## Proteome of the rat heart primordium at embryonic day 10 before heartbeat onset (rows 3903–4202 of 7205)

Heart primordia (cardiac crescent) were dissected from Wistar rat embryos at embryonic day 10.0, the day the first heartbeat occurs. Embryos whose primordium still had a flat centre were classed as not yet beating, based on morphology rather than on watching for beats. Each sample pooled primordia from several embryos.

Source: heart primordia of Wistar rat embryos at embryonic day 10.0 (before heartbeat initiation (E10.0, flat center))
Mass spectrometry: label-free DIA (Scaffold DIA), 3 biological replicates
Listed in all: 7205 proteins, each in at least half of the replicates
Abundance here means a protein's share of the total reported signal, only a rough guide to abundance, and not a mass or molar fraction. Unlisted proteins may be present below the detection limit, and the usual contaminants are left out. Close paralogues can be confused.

| Gene | Accession | Abundance (ppm) |
| --- | --- | --- |
| Vps72 | B1WC45 | 12 |
| Bles03 | Q566Q8 | 12 |
| Ttgn1 | P19814 | 12 |
| Kdm5d | W8C8J2 | 12 |
| Dhx35 | A0A0G2JTM6 | 12 |
| Cab39l | Q5XIJ7 | 12 |
| Arrb2 | P29067 | 12 |
| Cdk5rap1 | Q9JLH6 | 12 |
| Mrpl22 | P0C2C0 | 12 |
| Snap29 | Q9Z2P6 | 12 |
| Tdh | D3ZN15 | 12 |
| Mtmr1 | A0A0G2JUZ0 | 12 |
| Ndufaf1 | F1LWG4 | 12 |
| Msantd2 | F1LR51 | 12 |
| Srp9 | D4A511 | 12 |
| P08932 | P08932 | 12 |
| Bola1 | Q06C60 | 12 |
| Sec24a | D3ZZA8 | 12 |
| Brca1 | O54952 | 12 |
| Mrm3 | D3ZQG0 | 12 |
| Tarbp1 | A0A0G2JYA7 | 12 |
| Slc43a1 | F7FL53 | 12 |
| Tmed4 | G3V6N2 | 12 |
| Alg2 | G3V6U3 | 12 |
| Becn1 | Q91XJ1 | 12 |
| Aacs | Q9JMI1 | 12 |
| Safb2 | M0R6E6 | 12 |
| Rsbn1l | D3ZZH7 | 12 |
| Rpl10l | D4A1P2 | 12 |
| Nbr1 | Q501R9 | 12 |
| Prkci | F1M7Y5 | 12 |
| Commd2 | D3ZLN7 | 12 |
| Cbx2 | M0RE14 | 12 |
| Tnrc6a | A0A0G2JZJ3 | 12 |
| Stk3 | O54748 | 12 |
| Haus5 | D4AB06 | 12 |
| Rnf220 | D4AA66 | 12 |
| Nfu1 | D3ZA85 | 12 |
| Tcaf1 | D3Z8A4 | 12 |
| Glipr2 | F1M5V2 | 12 |
| Eya3 | A0A0G2JZ01 | 12 |
| Gigyf1 | D3ZQJ3 | 12 |
| Atrip | D4A4M3 | 12 |
| Ttc5 | Q5BK48 | 12 |
| Taok1 | O88664 | 12 |
| Zfyve1 | D4A3T4 | 12 |
| Rragc | Q0D2L6 | 12 |
| Csnk1e | Q99PS2 | 12 |
| Pofut1 | Q6EV70 | 12 |
| Znf384 | Q9EQJ4 | 12 |
| Dennd4c | A0A0G2K089 | 12 |
| Rhob | P62747 | 12 |
| Tenm3 | F1LV44 | 12 |
| Glrx | Q9ESH6 | 12 |
| Ttf2 | A0A0G2K8A6 | 12 |
| Terf2 | D3ZJF7 | 12 |
| Shoc2 | Q6AYI5 | 12 |
| Ate1 | A0A0G2JX45 | 12 |
| Ubac2 | F1LQF5 | 12 |
| Trim59 | B5DF13 | 12 |
| Cd9 | P40241 | 12 |
| Zdhhc6 | A0A0G2K7F3 | 12 |
| Serpind1 | Q64268 | 12 |
| Diaph3 | F1LVW7 | 12 |
| Maco1 | Q4V7D3 | 12 |
| Ndufa11 | Q80W89 | 12 |
| Tsr2 | G3V6B8 | 12 |
| Gpat4 | Q0ZFS7 | 12 |
| Robo1 | O55005 | 12 |
| Aup1 | A1L134 | 12 |
| Mlst8 | Q9Z2K5 | 12 |
| Nedd1 | D3ZAH3 | 12 |
| Trio | F1M0Z1 | 12 |
| Tcp11l1 | A0A0G2K6F1 | 12 |
| Srcap | M0R750 | 12 |
| Pex14 | Q642G4 | 12 |
| Ecm1 | Q62894 | 12 |
| Gnao1 | P59215 | 12 |
| Golph3l | Q66H74 | 12 |
| Hypk | F1M8A5 | 12 |
| Vps53 | D3ZPE5 | 12 |
| Fndc3a | D3ZEA0 | 12 |
| Tlk2 | F1LPP2 | 12 |
| Gpatch8 | F1M4M5 | 12 |
| Snca | P37377 | 12 |
| Arl10 | Q6IMA8 | 12 |
| Rtf2 | Q3T1J8 | 12 |
| Rxrb | P49743 | 12 |
| Gpatch4 | Q566R3 | 12 |
| Cog3 | Q5XHZ8 | 12 |
| Egln1 | P59722 | 12 |
| Emc10 | Q6AYH6 | 11 |
| Tmem11 | B0BN86 | 11 |
| Trip4 | A0A0G2K0P5 | 11 |
| Rabl2 | A0A0G2QC52 | 11 |
| Tnrc6b | F1LV37 | 11 |
| Uqcc2 | B5DFN3 | 11 |
| Gemin6 | G3V972 | 11 |
| Rab2b | Q3B7V5 | 11 |
| Hspa12a | D3ZC55 | 11 |
| Cap2 | P52481 | 11 |
| Vasn | D3ZAE6 | 11 |
| Hid1 | D4A0C3 | 11 |
| Mettl14 | B2RYI4 | 11 |
| Selenon | F1LTZ2 | 11 |
| Slc27a4 | G3V7V3 | 11 |
| Arhgap29 | Q5PQJ5 | 11 |
| Golim4 | Q5BJK8 | 11 |
| Dctn5 | G3V8C0 | 11 |
| Cdan1 | D4A1U4 | 11 |
| Kifap3 | A0A0G2K0P1 | 11 |
| Daxx | Q8VIB2 | 11 |
| Rcsd1 | A0A0G2K7I4 | 11 |
| Cdc42ep4 | B1WC33 | 11 |
| Prpf40b | F1LTJ8 | 11 |
| Kif16b | D3ZFN9 | 11 |
| Rbm12b | D3ZM54 | 11 |
| Recql5 | D4ACP5 | 11 |
| Rfk | Q6AYA7 | 11 |
| Smad4 | O70437 | 11 |
| Cdk5 | Q03114 | 11 |
| Dhcr24 | Q5BQE6 | 11 |
| Ptpn9 | Q641Z2 | 11 |
| Zmym5 | D3ZPX0 | 11 |
| Epn1 | O88339 | 11 |
| Ccdc174 | Q5PQS7 | 11 |
| Gusb | P06760 | 11 |
| Rlim | Q4V889 | 11 |
| Usf1 | O35410 | 11 |
| L2hgdh | D3ZVS2 | 11 |
| Paxip1 | D3ZSX6 | 11 |
| Kidins220 | Q9EQG6 | 11 |
| Ctu2 | Q3B7U4 | 11 |
| Cemip2 | A0A0G2JZA7 | 11 |
| Twistnb | D4ADH7 | 11 |
| Ibtk | D3ZH46 | 11 |
| Tbc1d1 | D4AC16 | 11 |
| Ncoa2 | Q9WUI9 | 11 |
| Keap1 | P57790 | 11 |
| Gpc6 | A0A096MJY1 | 11 |
| Rbmx2 | B0BN49 | 11 |
| Upp1 | Q499V1 | 11 |
| Mdp1 | D4A4U3 | 11 |
| Hsdl1 | Q4V8B7 | 11 |
| Pcyt1a | P19836 | 11 |
| Lrwd1 | A0A140UHX1 | 11 |
| Timm21 | Q5U2X7 | 11 |
| Pimreg | B0BN57 | 11 |
| Acsl5 | O88813 | 11 |
| Heatr5b | F1LST0 | 11 |
| Tyw5 | D3ZY75 | 11 |
| Cert1 | D4ACN6 | 11 |
| Ska2 | Q5I0J4 | 11 |
| Lpcat1 | Q1HAQ0 | 11 |
| Ppp1r21 | F1LYZ8 | 11 |
| Arhgef17 | A0A0G2JXT9 | 11 |
| Arpc3 | B2GV73 | 11 |
| Stx4 | Q08850 | 11 |
| Taok2 | Q9JLS3 | 11 |
| Hebp1 | B4F7C7 | 11 |
| Dsn1 | Q4V7C0 | 11 |
| LOC690000 | D3ZWS2 | 11 |
| Loxl2 | B5DF27 | 11 |
| Pla2g15 | Q675A5 | 11 |
| Sirt6 | Q4FZY2 | 11 |
| Maea | Q5RKJ1 | 11 |
| Abitram | D4AE08 | 11 |
| Sil1 | Q6P6S4 | 11 |
| Shank3 | Q9JLU4 | 11 |
| Anxa4 | P55260 | 11 |
| Tmem87a | D4A017 | 11 |
| Commd7 | Q499V0 | 11 |
| Zgpat | Q5PPF5 | 11 |
| Usp34 | A0A0G2JTF5 | 11 |
| Hmgcs2 | P22791 | 11 |
| Amot | A0A0G2JX94 | 11 |
| Tgfbr1 | P80204 | 11 |
| LOC100912599 | D3ZCZ9 | 11 |
| Tbcel | Q5PQJ7 | 11 |
| Dnaja4 | Q4QR73 | 11 |
| Eps8l2 | F7DLY1 | 11 |
| Mrps21 | B2RYT0 | 11 |
| Rpl27al7 | D4AAY6 | 11 |
| Myadm | Q6VBQ5 | 11 |
| Gmpr | Q9Z244 | 11 |
| Vps11 | D3ZTB4 | 11 |
| Zscan21 | Q6AXN8 | 11 |
| Eci2 | Q5XIC0 | 11 |
| LOC102552166 | M0RBE0 | 11 |
| Dctn6 | D4ADD8 | 11 |
| Srrm1 | A0A0G2K4F6 | 11 |
| Pibf1 | D3ZU21 | 11 |
| Vipas39 | Q5PQN6 | 11 |
| Oxa1l | D3ZRH1 | 11 |
| Lifr | O70535 | 11 |
| Echdc1 | Q6AYG5 | 11 |
| Plekhf2 | B1WBV4 | 11 |
| Gk | Q63060 | 11 |
| Gna13 | Q6Q7Y5 | 11 |
| Bcat1 | P54690 | 11 |
| Prdm15 | D3ZQ99 | 11 |
| Babam2 | Q6P7Q1 | 11 |
| Wdr37 | D3ZQ02 | 11 |
| Stx8 | Q9Z2Q7 | 11 |
| Speg | Q63638 | 11 |
| Zkscan3 | Q5FVP7 | 11 |
| Wdr59 | D3ZGZ9 | 11 |
| Pten | O54857 | 11 |
| Mcrs1 | G3V9E0 | 11 |
| Herc1 | A0A0G2JTT6 | 11 |
| Brd8 | E9PTN1 | 11 |
| Pex13 | D4A2Y9 | 11 |
| Trub1 | Q5M934 | 11 |
| Bloc1s3 | D4A3V6 | 11 |
| Coq5 | Q4G064 | 11 |
| Ppp2r2d | P56932 | 11 |
| Utp11 | Q8R5K5 | 11 |
| Tlk1 | A0A0G2K920 | 11 |
| Maip1 | Q6AY04 | 11 |
| Tns3 | F1LN91 | 11 |
| Lamp2 | P17046 | 10 |
| Greb1 | F1LW89 | 10 |
| Pus3 | B0BN58 | 10 |
| C4 | P08649 | 10 |
| Synrg | Q9JKC9 | 10 |
| Nefm | P12839 | 10 |
| Sdc1 | P26260 | 10 |
| Stard7 | A0A0G2JWY8 | 10 |
| Mthfs | Q5M9F6 | 10 |
| M0R746 | M0R746 | 10 |
| Zfyve16 | D4ADF6 | 10 |
| Tdg | A0A096MIY3 | 10 |
| Actr8 | D3ZVT1 | 10 |
| Zbtb10 | Q9WTY8 | 10 |
| Asrgl1 | Q8VI04 | 10 |
| Papolg | D3ZAN6 | 10 |
| Ctsh | P00786 | 10 |
| Pter | Q63530 | 10 |
| Ptges2 | D4AE56 | 10 |
| Wdr45 | Q5U2Y0 | 10 |
| Nfyc | Q62725 | 10 |
| Phldb2 | D4A779 | 10 |
| Rabgef1 | G3V631 | 10 |
| LOC100910046 | D3ZR88 | 10 |
| Pygl | P09811 | 10 |
| Shroom2 | Q7TP36 | 10 |
| Irf3 | Q5XIB0 | 10 |
| Pcgf6 | Q5XI70 | 10 |
| Aldh5a1 | P51650 | 10 |
| Lss | P48450 | 10 |
| Elmsan1 | D4ACA6 | 10 |
| Mt-co2 | P00406 | 10 |
| Hras | P20171 | 10 |
| Abhd16a | Q6MG55 | 10 |
| Man2c1 | P21139 | 10 |
| Oxnad1 | D4A0Y4 | 10 |
| Yipf3 | Q6TUD4 | 10 |
| Parl | Q3B8P0 | 10 |
| Mex3d | F1M5V7 | 10 |
| Arhgap10 | D4AB50 | 10 |
| Tut1 | Q3MHT4 | 10 |
| Vps13a | D4A899 | 10 |
| Emc6 | D4ABX9 | 10 |
| Exosc3 | D3ZT51 | 10 |
| Nsdhl | Q5PPL3 | 10 |
| Septin8 | B0BNF1 | 10 |
| Stx18 | Q68FW4 | 10 |
| Ints14 | Q66H58 | 10 |
| Bpnt2 | D4AD37 | 10 |
| Sumf2 | D3ZTR4 | 10 |
| Sec22b | Q4KM74 | 10 |
| Mtpap | D3ZPN5 | 10 |
| Ube2a | Q6AXR9 | 10 |
| Acp2 | P20611 | 10 |
| Dlg3 | Q62936 | 10 |
| Lrp4 | Q9QYP1 | 10 |
| Prorp | B5DF07 | 10 |
| Sdf2l1 | D4A9Y0 | 10 |
| Haus1 | Q9R0A8 | 10 |
| Selenos | Q8VHV8 | 10 |
| Snx9 | M0R9L3 | 10 |
| Acox1 | P07872 | 10 |
| Sirt2 | Q5RJQ4 | 10 |
| Fah | P25093 | 10 |
| Zc2hc1a | A0A0G2K782 | 10 |
| Ykt6 | Q5EGY4 | 10 |
| Smoc1 | Q6IE50 | 10 |
| Mrpl53 | B2RYW4 | 10 |
| Bcl10 | Q9QYN5 | 10 |
| Serpina3m | Q63556 | 10 |
| Dnajc21 | A0A0G2QC19 | 10 |
| Dynlrb1 | P62628 | 10 |
| Psmc3ip | Q91ZY6 | 10 |
| Rsrc1 | Q5PPJ2 | 10 |
| Bsdc1 | D4A3M7 | 9.9 |
| Sec24d | G3V9S9 | 9.9 |
| Scaf1 | Q63624 | 9.9 |
| Tdp1 | Q4G056 | 9.9 |
| Fam193b | D3ZDR1 | 9.9 |
| Aspscr1 | F1LR71 | 9.9 |